**A8K335 – Folate gamma-glutamyl hydrolase in Homo sapiens**

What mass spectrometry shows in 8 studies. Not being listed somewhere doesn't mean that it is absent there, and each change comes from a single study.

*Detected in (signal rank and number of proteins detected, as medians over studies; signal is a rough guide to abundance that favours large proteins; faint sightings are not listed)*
- hTERT-BJ-5ta fibroblasts  #740 of 2300 (1 study)
- coronary artery smooth muscle cells  #940 of 3600 (2 studies)
- liver microtissues  #620 of 1300 (1 study)
- T2 cells  #1800 of 4700 (1 study)
- craniopharyngioma  #2100 of 5300 (1 study)
- gingival fibroblasts (Homo sapiens with Human alphaherpesvirus 1)  #3400 of 5200 (1 study)

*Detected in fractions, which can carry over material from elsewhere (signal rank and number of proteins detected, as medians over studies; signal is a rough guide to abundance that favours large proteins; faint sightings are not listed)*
- RPE-1 cells, culture medium  #37 of 410 (1 study)